Title: Igh-6 (Igh-6 protein) in Rattus norvegicus

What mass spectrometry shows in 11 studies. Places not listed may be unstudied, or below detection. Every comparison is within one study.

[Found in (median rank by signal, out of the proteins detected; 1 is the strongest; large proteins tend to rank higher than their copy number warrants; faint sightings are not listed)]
- blood plasma [#44 of 190 (1 study)]
- biotube graft [#180 of 1600 (1 study)]
- cerebrospinal fluid [#190 of 730 (2 studies, 160 to 210)]
- right atrium [#630 of 5700 (1 study)]
- left atrium [#680 of 5600 (1 study)]
- periodontal ligament [#300 of 600 (1 study)]
- right ventricle [#940 of 5300 (1 study)]
- heart left ventricle [#880 of 3300 (2 studies, 670 to 1100)]
- left ventricle [#1300 of 5400 (1 study)]
- cochlea [#900 of 2000 (1 study)]
- neurointermediate lobe of pituitary [#3400 of 7800 (1 study)]

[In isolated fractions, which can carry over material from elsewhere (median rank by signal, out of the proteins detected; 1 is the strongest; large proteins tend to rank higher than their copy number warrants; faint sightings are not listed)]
- spleen, extracellular matrix extract [#37 of 480 (1 study)]

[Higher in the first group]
- 4 h after 13.5 min ischemia-reperfusion vs early time point, without preconditioning, in left ventricular myocardium of adult male Sprague-Dawley rats: 2.7× (n=8)